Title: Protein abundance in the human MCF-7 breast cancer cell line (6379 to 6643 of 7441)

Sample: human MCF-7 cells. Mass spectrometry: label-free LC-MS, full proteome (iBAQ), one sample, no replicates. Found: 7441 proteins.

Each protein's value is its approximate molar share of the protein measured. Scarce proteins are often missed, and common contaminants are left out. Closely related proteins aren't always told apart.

{"Gene": "ZFPM1", "Protein name": "Zinc finger protein ZFPM1", "Amount (ppm)": 1.8}
{"Gene": "HABP4", "Protein name": "Intracellular hyaluronan-binding protein 4", "Amount (ppm)": 1.8}
{"Gene": "ZNF724", "Protein name": "Zinc finger protein 724", "Amount (ppm)": 1.8}
{"Gene": "TAMALIN", "Protein name": "Protein TAMALIN", "Amount (ppm)": 1.8}
{"Gene": "TMEM260", "Protein name": "Protein O-mannosyl-transferase TMEM260", "Amount (ppm)": 1.8}
{"Gene": "RAP1GAP", "Protein name": "Rap1 GTPase-activating protein 1", "Amount (ppm)": 1.8}
{"Gene": "P3H3", "Protein name": "Prolyl 3-hydroxylase 3", "Amount (ppm)": 1.8}
{"Gene": "CDAN1", "Protein name": "Codanin-1", "Amount (ppm)": 1.8}
{"Gene": "PIGO", "Protein name": "GPI ethanolamine phosphate transferase 3, catalytic subunit", "Amount (ppm)": 1.8}
{"Gene": "CA8", "Protein name": "Carbonic anhydrase-related protein", "Amount (ppm)": 1.7}
{"Gene": "GCH1", "Protein name": "GTP cyclohydrolase 1", "Amount (ppm)": 1.7}
{"Gene": "TMEM87A", "Protein name": "Transmembrane protein 87A", "Amount (ppm)": 1.7}
{"Gene": "TBC1D9", "Protein name": "TBC1 domain family member 9", "Amount (ppm)": 1.7}
{"Gene": "PGAP1", "Protein name": "GPI inositol-deacylase", "Amount (ppm)": 1.7}
{"Gene": "SOX4", "Protein name": "Transcription factor SOX-4", "Amount (ppm)": 1.7}
{"Gene": "ARHGEF11", "Protein name": "Rho guanine nucleotide exchange factor 11", "Amount (ppm)": 1.7}
{"Gene": "TRAV8-4", "Protein name": "T cell receptor alpha variable 8-4", "Amount (ppm)": 1.7}
{"Gene": "CDK10", "Protein name": "Cyclin-dependent kinase 10", "Amount (ppm)": 1.7}
{"Gene": "RAB11FIP5", "Protein name": "Rab11 family-interacting protein 5", "Amount (ppm)": 1.7}
{"Gene": "DLG5", "Protein name": "Disks large homolog 5", "Amount (ppm)": 1.7}
{"Gene": "DGKE", "Protein name": "Diacylglycerol kinase epsilon", "Amount (ppm)": 1.7}
{"Gene": "INSR", "Protein name": "Insulin receptor", "Amount (ppm)": 1.7}
{"Gene": "JOSD1", "Protein name": "Josephin-1", "Amount (ppm)": 1.7}
{"Gene": "SRCIN1", "Protein name": "SRC kinase signaling inhibitor 1", "Amount (ppm)": 1.7}
{"Gene": "VPS35L", "Protein name": "VPS35 endosomal protein-sorting factor-like", "Amount (ppm)": 1.7}
{"Gene": "AMOTL1", "Protein name": "Angiomotin-like protein 1", "Amount (ppm)": 1.7}
{"Gene": "SLFN11", "Protein name": "Schlafen family member 11", "Amount (ppm)": 1.7}
{"Gene": "TFDP1", "Protein name": "Transcription factor Dp-1", "Amount (ppm)": 1.7}
{"Gene": "SELL", "Protein name": "L-selectin", "Amount (ppm)": 1.7}
{"Gene": "MTFMT", "Protein name": "Methionyl-tRNA formyltransferase, mitochondrial", "Amount (ppm)": 1.7}
{"Gene": "HPGD", "Protein name": "15-hydroxyprostaglandin dehydrogenase [NAD(+)]", "Amount (ppm)": 1.7}
{"Gene": "ZNF623", "Protein name": "Zinc finger protein 623", "Amount (ppm)": 1.7}
{"Gene": "PPP1R35", "Protein name": "Protein phosphatase 1 regulatory subunit 35", "Amount (ppm)": 1.7}
{"Gene": "HYCC2", "Protein name": "Hyccin 2", "Amount (ppm)": 1.7}
{"Gene": "SNX16", "Protein name": "Sorting nexin-16", "Amount (ppm)": 1.7}
{"Gene": "HELZ2", "Protein name": "3'-5' exoribonuclease HELZ2", "Amount (ppm)": 1.7}
{"Gene": "KMT2E", "Protein name": "Inactive histone-lysine N-methyltransferase 2E", "Amount (ppm)": 1.7}
{"Gene": "PRDM10", "Protein name": "PR domain zinc finger protein 10", "Amount (ppm)": 1.7}
{"Gene": "MTNAP1", "Protein name": "Mitochondrial nucleoid-associated protein 1", "Amount (ppm)": 1.7}
{"Gene": "NGLY1", "Protein name": "Peptide-N(4)-(N-acetyl-beta-glucosaminyl)asparagine amidase", "Amount (ppm)": 1.7}
{"Gene": "USP40", "Protein name": "Ubiquitin carboxyl-terminal hydrolase 40", "Amount (ppm)": 1.7}
{"Gene": "BCL9", "Protein name": "B-cell CLL/lymphoma 9 protein", "Amount (ppm)": 1.7}
{"Gene": "TRIM11", "Protein name": "E3 ubiquitin-protein ligase TRIM11", "Amount (ppm)": 1.7}
{"Gene": "PIGG", "Protein name": "GPI ethanolamine phosphate transferase 2, catalytic subunit", "Amount (ppm)": 1.7}
{"Gene": "SLCO4A1", "Protein name": "Solute carrier organic anion transporter family member 4A1", "Amount (ppm)": 1.7}
{"Gene": "LRIF1", "Protein name": "Ligand-dependent nuclear receptor-interacting factor 1", "Amount (ppm)": 1.7}
{"Gene": "PRKCE", "Protein name": "Protein kinase C epsilon type", "Amount (ppm)": 1.7}
{"Gene": "MFSD6", "Protein name": "Major facilitator superfamily domain-containing protein 6", "Amount (ppm)": 1.7}
{"Gene": "TNFAIP2", "Protein name": "Tumor necrosis factor alpha-induced protein 2", "Amount (ppm)": 1.7}
{"Gene": "SYT7", "Protein name": "Synaptotagmin-7", "Amount (ppm)": 1.7}
{"Gene": "DHX34", "Protein name": "Probable ATP-dependent RNA helicase DHX34", "Amount (ppm)": 1.7}
{"Gene": "SENP6", "Protein name": "Sentrin-specific protease 6", "Amount (ppm)": 1.7}
{"Gene": "FIGNL1", "Protein name": "Fidgetin-like protein 1", "Amount (ppm)": 1.7}
{"Gene": "RMND5A", "Protein name": "E3 ubiquitin-protein transferase RMND5A", "Amount (ppm)": 1.7}
{"Gene": "TGFB1", "Protein name": "Transforming growth factor beta-1 proprotein", "Amount (ppm)": 1.7}
{"Gene": "CCPG1", "Protein name": "Cell cycle progression protein 1", "Amount (ppm)": 1.7}
{"Gene": "MLXIP", "Protein name": "MLX-interacting protein", "Amount (ppm)": 1.7}
{"Gene": "DYNC2H1", "Protein name": "Cytoplasmic dynein 2 heavy chain 1", "Amount (ppm)": 1.6}
{"Gene": "CDK5RAP1", "Protein name": "Mitochondrial tRNA methylthiotransferase CDK5RAP1", "Amount (ppm)": 1.6}
{"Gene": "HOXC8/HOXB8", "Protein name": "Homeobox protein Hox-C8", "Amount (ppm)": 1.6}
{"Gene": "PLXNB1", "Protein name": "Plexin-B1", "Amount (ppm)": 1.6}
{"Gene": "CASP8AP2", "Protein name": "CASP8-associated protein 2", "Amount (ppm)": 1.6}
{"Gene": "PCNT", "Protein name": "Pericentrin", "Amount (ppm)": 1.6}
{"Gene": "XPR1", "Protein name": "Solute carrier family 53 member 1", "Amount (ppm)": 1.6}
{"Gene": "KIF1A", "Protein name": "Kinesin-like protein KIF1A", "Amount (ppm)": 1.6}
{"Gene": "HPS5", "Protein name": "BLOC-2 complex member HPS5", "Amount (ppm)": 1.6}
{"Gene": "RPP40", "Protein name": "Ribonuclease P protein subunit p40", "Amount (ppm)": 1.6}
{"Gene": "MAFG", "Protein name": "Transcription factor MafG", "Amount (ppm)": 1.6}
{"Gene": "PAM", "Protein name": "Peptidyl-glycine alpha-amidating monooxygenase", "Amount (ppm)": 1.6}
{"Gene": "FBXO9", "Protein name": "F-box only protein 9", "Amount (ppm)": 1.6}
{"Gene": "KBTBD11", "Protein name": "Kelch repeat and BTB domain-containing protein 11", "Amount (ppm)": 1.6}
{"Gene": "BMP2K", "Protein name": "BMP-2-inducible protein kinase", "Amount (ppm)": 1.6}
{"Gene": "GGT1/GGT3P/GGT2P", "Protein name": "Glutathione hydrolase 1 proenzyme", "Amount (ppm)": 1.6}
{"Gene": "SLC12A6", "Protein name": "Solute carrier family 12 member 6", "Amount (ppm)": 1.6}
{"Gene": "KLHL42", "Protein name": "Kelch-like protein 42", "Amount (ppm)": 1.6}
{"Gene": "CASTOR2", "Protein name": "Cytosolic arginine sensor for mTORC1 subunit 2", "Amount (ppm)": 1.6}
{"Gene": "LONRF2", "Protein name": "LON peptidase N-terminal domain and RING finger protein 2", "Amount (ppm)": 1.6}
{"Gene": "FBXL12", "Protein name": "F-box/LRR-repeat protein 12", "Amount (ppm)": 1.6}
{"Gene": "LRG1", "Protein name": "Leucine-rich alpha-2-glycoprotein", "Amount (ppm)": 1.6}
{"Gene": "ABCA2", "Protein name": "ATP-binding cassette sub-family A member 2", "Amount (ppm)": 1.6}
{"Gene": "ZCCHC4", "Protein name": "rRNA N(6)-adenosine-methyltransferase ZCCHC4", "Amount (ppm)": 1.6}
{"Gene": "LIMK1", "Protein name": "LIM domain kinase 1", "Amount (ppm)": 1.6}
{"Gene": "APBB2", "Protein name": "Amyloid beta precursor protein binding family B member 2", "Amount (ppm)": 1.6}
{"Gene": "FCHSD2", "Protein name": "F-BAR and double SH3 domains protein 2", "Amount (ppm)": 1.6}
{"Gene": "TYK2", "Protein name": "Non-receptor tyrosine-protein kinase TYK2", "Amount (ppm)": 1.6}
{"Gene": "BLTP3B", "Protein name": "Bridge-like lipid transfer protein family member 3B", "Amount (ppm)": 1.6}
{"Gene": "SLC43A1", "Protein name": "Large neutral amino acids transporter small subunit 3", "Amount (ppm)": 1.6}
{"Gene": "PRR14L", "Protein name": "Protein PRR14L", "Amount (ppm)": 1.6}
{"Gene": "METTL17", "Protein name": "Ribosome assembly protein METTL17, mitochondrial", "Amount (ppm)": 1.6}
{"Gene": "PRLR", "Protein name": "Prolactin receptor", "Amount (ppm)": 1.6}
{"Gene": "GFOD2", "Protein name": "Glucose-fructose oxidoreductase domain-containing protein 2", "Amount (ppm)": 1.6}
{"Gene": "POGLUT2", "Protein name": "Protein O-glucosyltransferase 2", "Amount (ppm)": 1.6}
{"Gene": "USP25", "Protein name": "Ubiquitin carboxyl-terminal hydrolase 25", "Amount (ppm)": 1.6}
{"Gene": "PWWP3A", "Protein name": "PWWP domain-containing DNA repair factor 3A", "Amount (ppm)": 1.6}
{"Gene": "PARP2", "Protein name": "Poly [ADP-ribose] polymerase 2", "Amount (ppm)": 1.6}
{"Gene": "RBM41", "Protein name": "RNA-binding protein 41", "Amount (ppm)": 1.6}
{"Gene": "CUL9", "Protein name": "Cullin-9", "Amount (ppm)": 1.6}
{"Gene": "SREBF2", "Protein name": "Sterol regulatory element-binding protein 2", "Amount (ppm)": 1.6}
{"Gene": "NHLRC3", "Protein name": "NHL repeat-containing protein 3", "Amount (ppm)": 1.6}
{"Gene": "TMEM181", "Protein name": "Transmembrane protein 181", "Amount (ppm)": 1.6}
{"Gene": "DCLRE1C", "Protein name": "Protein artemis", "Amount (ppm)": 1.6}
{"Gene": "DCHS1", "Protein name": "Protocadherin-16", "Amount (ppm)": 1.6}
{"Gene": "GGT7", "Protein name": "Glutathione hydrolase 7", "Amount (ppm)": 1.6}
{"Gene": "ALOX12", "Protein name": "Polyunsaturated fatty acid lipoxygenase ALOX12", "Amount (ppm)": 1.6}
{"Gene": "HMGXB3", "Protein name": "HMG domain-containing protein 3", "Amount (ppm)": 1.6}
{"Gene": "ABCB10", "Protein name": "ATP-binding cassette sub-family B member 10, mitochondrial", "Amount (ppm)": 1.6}
{"Gene": "LIN9", "Protein name": "Protein lin-9 homolog", "Amount (ppm)": 1.6}
{"Gene": "TTC13", "Protein name": "Tetratricopeptide repeat protein 13", "Amount (ppm)": 1.6}
{"Gene": "ZNF414", "Protein name": "Zinc finger protein 414", "Amount (ppm)": 1.6}
{"Gene": "TRABD", "Protein name": "TraB domain-containing protein", "Amount (ppm)": 1.6}
{"Gene": "SHCBP1", "Protein name": "SHC SH2 domain-binding protein 1", "Amount (ppm)": 1.6}
{"Gene": "HERC5", "Protein name": "E3 ISG15--protein ligase HERC5", "Amount (ppm)": 1.5}
{"Gene": "B3GALT6", "Protein name": "Beta-1,3-galactosyltransferase 6", "Amount (ppm)": 1.5}
{"Gene": "PGAP6", "Protein name": "Post-GPI attachment to proteins factor 6", "Amount (ppm)": 1.5}
{"Gene": "BAZ1B", "Protein name": "Tyrosine-protein kinase BAZ1B", "Amount (ppm)": 1.5}
{"Gene": "TRIM21", "Protein name": "E3 ubiquitin-protein ligase TRIM21", "Amount (ppm)": 1.5}
{"Gene": "NPAT", "Protein name": "Protein NPAT", "Amount (ppm)": 1.5}
{"Gene": "CLIP4", "Protein name": "CAP-Gly domain-containing linker protein 4", "Amount (ppm)": 1.5}
{"Gene": "TNRC6A", "Protein name": "Trinucleotide repeat-containing gene 6A protein", "Amount (ppm)": 1.5}
{"Gene": "RC3H2", "Protein name": "Roquin-2", "Amount (ppm)": 1.5}
{"Gene": "PIGB", "Protein name": "GPI alpha-1,2-mannosyltransferase 3", "Amount (ppm)": 1.5}
{"Gene": "ARFRP1", "Protein name": "ADP-ribosylation factor-related protein 1", "Amount (ppm)": 1.5}
{"Gene": "TRAF4", "Protein name": "TNF receptor-associated factor 4", "Amount (ppm)": 1.5}
{"Gene": "PJA2", "Protein name": "E3 ubiquitin-protein ligase Praja-2", "Amount (ppm)": 1.5}
{"Gene": "POLR3G", "Protein name": "DNA-directed RNA polymerase III subunit RPC7", "Amount (ppm)": 1.5}
{"Gene": "ANKRD10", "Protein name": "Ankyrin repeat domain-containing protein 10", "Amount (ppm)": 1.5}
{"Gene": "DGKQ", "Protein name": "Diacylglycerol kinase theta", "Amount (ppm)": 1.5}
{"Gene": "CRTC3", "Protein name": "CREB-regulated transcription coactivator 3", "Amount (ppm)": 1.5}
{"Gene": "RELL1", "Protein name": "RELT-like protein 1", "Amount (ppm)": 1.5}
{"Gene": "NSD1", "Protein name": "Histone-lysine N-methyltransferase, H3 lysine-36 specific", "Amount (ppm)": 1.5}
{"Gene": "S100PBP", "Protein name": "S100P-binding protein", "Amount (ppm)": 1.5}
{"Gene": "SACS", "Protein name": "Sacsin", "Amount (ppm)": 1.5}
{"Gene": "AMBRA1", "Protein name": "Activating molecule in BECN1-regulated autophagy protein 1", "Amount (ppm)": 1.5}
{"Gene": "SIN3B", "Protein name": "Paired amphipathic helix protein Sin3b", "Amount (ppm)": 1.5}
{"Gene": "SLC25A44", "Protein name": "Solute carrier family 25 member 44", "Amount (ppm)": 1.5}
{"Gene": "GPSM2", "Protein name": "G-protein-signaling modulator 2", "Amount (ppm)": 1.5}
{"Gene": "FADS2", "Protein name": "Acyl-CoA 6-desaturase", "Amount (ppm)": 1.5}
{"Gene": "FGD4", "Protein name": "FYVE, RhoGEF and PH domain-containing protein 4", "Amount (ppm)": 1.5}
{"Gene": "GBP1", "Protein name": "Guanylate-binding protein 1", "Amount (ppm)": 1.5}
{"Gene": "DGCR6L/DGCR6", "Protein name": "Protein DGCR6L", "Amount (ppm)": 1.5}
{"Gene": "SCG3", "Protein name": "Secretogranin-3", "Amount (ppm)": 1.5}
{"Gene": "HAUS8", "Protein name": "HAUS augmin-like complex subunit 8", "Amount (ppm)": 1.5}
{"Gene": "RASA3", "Protein name": "Ras GTPase-activating protein 3", "Amount (ppm)": 1.5}
{"Gene": "EEIG1", "Protein name": "Early estrogen-induced gene 1 protein", "Amount (ppm)": 1.5}
{"Gene": "POLM", "Protein name": "DNA-directed DNA/RNA polymerase mu", "Amount (ppm)": 1.5}
{"Gene": "MPV17L2", "Protein name": "Mpv17-like protein 2", "Amount (ppm)": 1.5}
{"Gene": "FBXO11", "Protein name": "F-box only protein 11", "Amount (ppm)": 1.5}
{"Gene": "SUN1", "Protein name": "SUN domain-containing protein 1", "Amount (ppm)": 1.5}
{"Gene": "ASPM", "Protein name": "Abnormal spindle-like microcephaly-associated protein", "Amount (ppm)": 1.5}
{"Gene": "MFSD12", "Protein name": "Major facilitator superfamily domain-containing protein 12", "Amount (ppm)": 1.5}
{"Gene": "FBXO6", "Protein name": "F-box only protein 6", "Amount (ppm)": 1.5}
{"Gene": "WDR76", "Protein name": "WD repeat-containing protein 76", "Amount (ppm)": 1.5}
{"Gene": "PCDH19", "Protein name": "Protocadherin-19", "Amount (ppm)": 1.5}
{"Gene": "EIF4G3", "Protein name": "", "Amount (ppm)": 1.5}
{"Gene": "DNAJC12", "Protein name": "DnaJ homolog subfamily C member 12", "Amount (ppm)": 1.5}
{"Gene": "ALAS1", "Protein name": "5-aminolevulinate synthase, non-specific, mitochondrial", "Amount (ppm)": 1.5}
{"Gene": "PEX6", "Protein name": "Peroxisomal ATPase PEX6", "Amount (ppm)": 1.5}
{"Gene": "PITX1", "Protein name": "Pituitary homeobox 1", "Amount (ppm)": 1.5}
{"Gene": "CHPF", "Protein name": "Chondroitin sulfate synthase 2", "Amount (ppm)": 1.5}
{"Gene": "ESCO2", "Protein name": "N-acetyltransferase ESCO2", "Amount (ppm)": 1.5}
{"Gene": "DGLUCY", "Protein name": "D-glutamate cyclase, mitochondrial", "Amount (ppm)": 1.5}
{"Gene": "CADM1", "Protein name": "Cell adhesion molecule 1", "Amount (ppm)": 1.5}
{"Gene": "IRF4", "Protein name": "Interferon regulatory factor 4", "Amount (ppm)": 1.5}
{"Gene": "FRS2", "Protein name": "Fibroblast growth factor receptor substrate 2", "Amount (ppm)": 1.4}
{"Gene": "ITPKB", "Protein name": "Inositol-trisphosphate 3-kinase B", "Amount (ppm)": 1.4}
{"Gene": "CNOT6", "Protein name": "CCR4-NOT transcription complex subunit 6", "Amount (ppm)": 1.4}
{"Gene": "AKAP17A", "Protein name": "A-kinase anchor protein 17A", "Amount (ppm)": 1.4}
{"Gene": "KMT2A", "Protein name": "Histone-lysine N-methyltransferase 2A", "Amount (ppm)": 1.4}
{"Gene": "CTNNAL1", "Protein name": "Alpha-catulin", "Amount (ppm)": 1.4}
{"Gene": "MT-ND5", "Protein name": "NADH-ubiquinone oxidoreductase chain 5", "Amount (ppm)": 1.4}
{"Gene": "MBD6", "Protein name": "Methyl-CpG-binding domain protein 6", "Amount (ppm)": 1.4}
{"Gene": "ATP11B", "Protein name": "Phospholipid-transporting ATPase IF", "Amount (ppm)": 1.4}
{"Gene": "CHN2", "Protein name": "Beta-chimaerin", "Amount (ppm)": 1.4}
{"Gene": "CCDC88A", "Protein name": "Girdin", "Amount (ppm)": 1.4}
{"Gene": "ALG8", "Protein name": "Dolichyl pyrophosphate Glc1Man9GlcNAc2 alpha-1,3-glucosyltransferase", "Amount (ppm)": 1.4}
{"Gene": "EFNB2", "Protein name": "Ephrin-B2", "Amount (ppm)": 1.4}
{"Gene": "LRRC8E", "Protein name": "Volume-regulated anion channel subunit LRRC8E", "Amount (ppm)": 1.4}
{"Gene": "MPP1", "Protein name": "55 kDa erythrocyte membrane protein", "Amount (ppm)": 1.4}
{"Gene": "CTC1", "Protein name": "CST complex subunit CTC1", "Amount (ppm)": 1.4}
{"Gene": "GRIP1", "Protein name": "Glutamate receptor-interacting protein 1", "Amount (ppm)": 1.4}
{"Gene": "SH3RF1", "Protein name": "E3 ubiquitin-protein ligase SH3RF1", "Amount (ppm)": 1.4}
{"Gene": "NDOR1", "Protein name": "NADPH-dependent diflavin oxidoreductase 1", "Amount (ppm)": 1.4}
{"Gene": "SCAPER", "Protein name": "S phase cyclin A-associated protein in the endoplasmic reticulum", "Amount (ppm)": 1.4}
{"Gene": "MEF2A", "Protein name": "Myocyte-specific enhancer factor 2A", "Amount (ppm)": 1.4}
{"Gene": "ALG10/ALG10B", "Protein name": "Dol-P-Glc:Glc(2)Man(9)GlcNAc(2)-PP-Dol alpha-1,2-glucosyltransferase", "Amount (ppm)": 1.4}
{"Gene": "KIF1B", "Protein name": "Kinesin-like protein KIF1B", "Amount (ppm)": 1.4}
{"Gene": "TTC14", "Protein name": "Tetratricopeptide repeat protein 14", "Amount (ppm)": 1.4}
{"Gene": "CDC40", "Protein name": "Pre-mRNA-processing factor 17", "Amount (ppm)": 1.4}
{"Gene": "ZFP3", "Protein name": "Zinc finger protein 3 homolog", "Amount (ppm)": 1.4}
{"Gene": "SPRY1", "Protein name": "Protein sprouty homolog 1", "Amount (ppm)": 1.4}
{"Gene": "E2F6", "Protein name": "Transcription factor E2F6", "Amount (ppm)": 1.4}
{"Gene": "FERRY3", "Protein name": "Ferry endosomal RAB5 effector complex subunit 3", "Amount (ppm)": 1.4}
{"Gene": "NFKBIL1", "Protein name": "NF-kappa-B inhibitor-like protein 1", "Amount (ppm)": 1.4}
{"Gene": "ZDHHC17", "Protein name": "Palmitoyltransferase ZDHHC17", "Amount (ppm)": 1.4}
{"Gene": "CDC7", "Protein name": "Cell division cycle 7-related protein kinase", "Amount (ppm)": 1.4}
{"Gene": "MPHOSPH8", "Protein name": "M-phase phosphoprotein 8", "Amount (ppm)": 1.4}
{"Gene": "RIGI", "Protein name": "Antiviral innate immune response receptor RIG-I", "Amount (ppm)": 1.4}
{"Gene": "C7orf25", "Protein name": "UPF0415 protein C7orf25", "Amount (ppm)": 1.4}
{"Gene": "EDIL3", "Protein name": "EGF-like repeat and discoidin I-like domain-containing protein 3", "Amount (ppm)": 1.4}
{"Gene": "RRP7A", "Protein name": "Ribosomal RNA-processing protein 7 homolog A", "Amount (ppm)": 1.4}
{"Gene": "LPIN1", "Protein name": "Phosphatidate phosphatase LPIN1", "Amount (ppm)": 1.4}
{"Gene": "RNF168", "Protein name": "E3 ubiquitin-protein ligase RNF168", "Amount (ppm)": 1.4}
{"Gene": "PUS3", "Protein name": "tRNA pseudouridine(38/39) synthase", "Amount (ppm)": 1.4}
{"Gene": "BTBD10", "Protein name": "BTB/POZ domain-containing protein 10", "Amount (ppm)": 1.4}
{"Gene": "CADM2", "Protein name": "Cell adhesion molecule 2", "Amount (ppm)": 1.4}
{"Gene": "NFATC1", "Protein name": "Nuclear factor of activated T-cells, cytoplasmic 1", "Amount (ppm)": 1.4}
{"Gene": "ABCA12", "Protein name": "Glucosylceramide transporter ABCA12", "Amount (ppm)": 1.4}
{"Gene": "LNX2", "Protein name": "Ligand of Numb protein X 2", "Amount (ppm)": 1.4}
{"Gene": "ERCC4", "Protein name": "DNA repair endonuclease XPF", "Amount (ppm)": 1.4}
{"Gene": "SREBF1", "Protein name": "Sterol regulatory element-binding protein 1", "Amount (ppm)": 1.4}
{"Gene": "FBXO42", "Protein name": "F-box only protein 42", "Amount (ppm)": 1.4}
{"Gene": "FAM118A", "Protein name": "Protein FAM118A", "Amount (ppm)": 1.4}
{"Gene": "CDC20", "Protein name": "Cell division cycle protein 20 homolog", "Amount (ppm)": 1.4}
{"Gene": "VLDLR", "Protein name": "Very low-density lipoprotein receptor", "Amount (ppm)": 1.4}
{"Gene": "ANKRD13D", "Protein name": "Ankyrin repeat domain-containing protein 13D", "Amount (ppm)": 1.4}
{"Gene": "ZER1", "Protein name": "Protein zer-1 homolog", "Amount (ppm)": 1.4}
{"Gene": "SPICE1", "Protein name": "Spindle and centriole-associated protein 1", "Amount (ppm)": 1.4}
{"Gene": "A6NP81", "Protein name": "", "Amount (ppm)": 1.4}
{"Gene": "NIPSNAP3A", "Protein name": "Protein NipSnap homolog 3A", "Amount (ppm)": 1.4}
{"Gene": "WWC3", "Protein name": "Protein WWC3", "Amount (ppm)": 1.4}
{"Gene": "CEP162", "Protein name": "Centrosomal protein of 162 kDa", "Amount (ppm)": 1.4}
{"Gene": "ELP5", "Protein name": "Elongator complex protein 5", "Amount (ppm)": 1.4}
{"Gene": "MYO9A", "Protein name": "Unconventional myosin-IXa", "Amount (ppm)": 1.4}
{"Gene": "FAM193A", "Protein name": "Protein FAM193A", "Amount (ppm)": 1.4}
{"Gene": "NMRK1", "Protein name": "Nicotinamide riboside kinase 1", "Amount (ppm)": 1.4}
{"Gene": "EIF2AK3", "Protein name": "Eukaryotic translation initiation factor 2-alpha kinase 3", "Amount (ppm)": 1.3}
{"Gene": "CAPN5", "Protein name": "Calpain-5", "Amount (ppm)": 1.3}
{"Gene": "MTF2", "Protein name": "Metal-response element-binding transcription factor 2", "Amount (ppm)": 1.3}
{"Gene": "SFI1", "Protein name": "Protein SFI1 homolog", "Amount (ppm)": 1.3}
{"Gene": "TM7SF3", "Protein name": "Transmembrane 7 superfamily member 3", "Amount (ppm)": 1.3}
{"Gene": "UTP14A", "Protein name": "U3 small nucleolar RNA-associated protein 14 homolog A", "Amount (ppm)": 1.3}
{"Gene": "CNPY4", "Protein name": "Protein canopy homolog 4", "Amount (ppm)": 1.3}
{"Gene": "ZNF101", "Protein name": "Zinc finger protein 101", "Amount (ppm)": 1.3}
{"Gene": "USP1", "Protein name": "Ubiquitin carboxyl-terminal hydrolase 1", "Amount (ppm)": 1.3}
{"Gene": "PCGF1", "Protein name": "Polycomb group RING finger protein 1", "Amount (ppm)": 1.3}
{"Gene": "CARD19", "Protein name": "Caspase recruitment domain-containing protein 19", "Amount (ppm)": 1.3}
{"Gene": "SPATA13", "Protein name": "Spermatogenesis-associated protein 13", "Amount (ppm)": 1.3}
{"Gene": "LRP1", "Protein name": "Prolow-density lipoprotein receptor-related protein 1", "Amount (ppm)": 1.3}
{"Gene": "ARHGEF28", "Protein name": "Rho guanine nucleotide exchange factor 28", "Amount (ppm)": 1.3}
{"Gene": "TMEM39A", "Protein name": "Transmembrane protein 39A", "Amount (ppm)": 1.3}
{"Gene": "ZC3H10", "Protein name": "Zinc finger CCCH domain-containing protein 10", "Amount (ppm)": 1.3}
{"Gene": "E2F3", "Protein name": "Transcription factor E2F3", "Amount (ppm)": 1.3}
{"Gene": "FRMD6", "Protein name": "FERM domain-containing protein 6", "Amount (ppm)": 1.3}
{"Gene": "AREL1", "Protein name": "Apoptosis-resistant E3 ubiquitin protein ligase 1", "Amount (ppm)": 1.3}
{"Gene": "BLTP1", "Protein name": "Bridge-like lipid transfer protein family member 1", "Amount (ppm)": 1.3}
{"Gene": "DIAPH3", "Protein name": "Protein diaphanous homolog 3", "Amount (ppm)": 1.3}
{"Gene": "CLN5", "Protein name": "Bis(monoacylglycero)phosphate synthase CLN5", "Amount (ppm)": 1.3}
{"Gene": "ARHGAP44", "Protein name": "Rho GTPase-activating protein 44", "Amount (ppm)": 1.3}
{"Gene": "KIAA1549", "Protein name": "UPF0606 protein KIAA1549", "Amount (ppm)": 1.3}
{"Gene": "ZNF564", "Protein name": "Zinc finger protein 564", "Amount (ppm)": 1.3}
{"Gene": "APC", "Protein name": "Adenomatous polyposis coli protein", "Amount (ppm)": 1.3}
{"Gene": "THSD7A", "Protein name": "Thrombospondin type-1 domain-containing protein 7A", "Amount (ppm)": 1.3}
{"Gene": "MTBP", "Protein name": "Mdm2-binding protein", "Amount (ppm)": 1.3}
{"Gene": "PIAS3", "Protein name": "E3 SUMO-protein ligase PIAS3", "Amount (ppm)": 1.3}
{"Gene": "TRIM47", "Protein name": "E3 ubiquitin-protein ligase TRIM47", "Amount (ppm)": 1.3}
{"Gene": "RNLS", "Protein name": "Renalase", "Amount (ppm)": 1.3}
{"Gene": "JAK2", "Protein name": "Tyrosine-protein kinase JAK2", "Amount (ppm)": 1.3}
{"Gene": "BIN3", "Protein name": "Bridging integrator 3", "Amount (ppm)": 1.3}
{"Gene": "SRGAP3", "Protein name": "SLIT-ROBO Rho GTPase-activating protein 3", "Amount (ppm)": 1.3}
{"Gene": "RAD51", "Protein name": "DNA repair protein RAD51 homolog 1", "Amount (ppm)": 1.3}
{"Gene": "C1orf52", "Protein name": "UPF0690 protein C1orf52", "Amount (ppm)": 1.3}
{"Gene": "ZNFX1", "Protein name": "NFX1-type zinc finger-containing protein 1", "Amount (ppm)": 1.3}
{"Gene": "WDR19", "Protein name": "WD repeat-containing protein 19", "Amount (ppm)": 1.3}
{"Gene": "PRDM4", "Protein name": "PR domain zinc finger protein 4", "Amount (ppm)": 1.3}
{"Gene": "EFCAB5", "Protein name": "EF-hand calcium-binding domain-containing protein 5", "Amount (ppm)": 1.3}